Title: trxB2 (Thioredoxin reductase), Clostridioides difficile

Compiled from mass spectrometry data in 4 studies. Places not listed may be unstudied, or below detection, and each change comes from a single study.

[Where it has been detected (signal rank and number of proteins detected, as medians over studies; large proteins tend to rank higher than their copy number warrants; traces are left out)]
- cultured cells  #740 of 1600 (3 studies, 700 to 760)
- cultured cells (Clostridioides difficile with Agathobacter rectalis)  #1000 of 1700 (1 study)

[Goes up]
- spores vs vegetative cells [spores of Clostridioides difficile 630 vs vegetative cells of Clostridioides difficile 630 grown in culture]: 15x (n=3)

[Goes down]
- co-culture with Agathobacter rectalis vs mono-culture [Clostridioides difficile 630 grown anaerobically in mGAM medium]: 1.7x (n=4)